== Gallus gallus ARFIP1 (AH domain-containing protein) ==

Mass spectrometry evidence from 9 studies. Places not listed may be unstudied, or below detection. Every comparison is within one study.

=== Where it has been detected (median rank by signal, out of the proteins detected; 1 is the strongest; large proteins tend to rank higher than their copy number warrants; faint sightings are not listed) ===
* bursa of Fabricius (Gallus gallus with Reticuloendotheliosis virus); rank 830 of 5600 (1 study)
* embryonic fibroblasts; rank 780 of 2300 (1 study)
* midbrain; rank 1300 of 5800 (1 study)
* DT40 cells; rank 1600 of 5100 (2 studies, 1500 to 1700)
* liver; rank 1700 of 5300 (1 study)
* chondrogenic micromass culture; rank 2900 of 5900 (1 study)
* brain; rank 3300 of 6300 (1 study)

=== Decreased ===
* chondrogenic micromass cultures from chicken embryonic limb bud chondroprogenitor cells; day 6 vs day 1 of chondrogenic culture: 1.9-fold (n=3)

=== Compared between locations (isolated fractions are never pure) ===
* Gallus gallus embryo cells; migrasomes (collagen) vs cell body: 1.6-fold lower (n=3)
* Gallus gallus embryo cells; migrasomes (trypsin) vs cell body: 1.5-fold lower (n=2)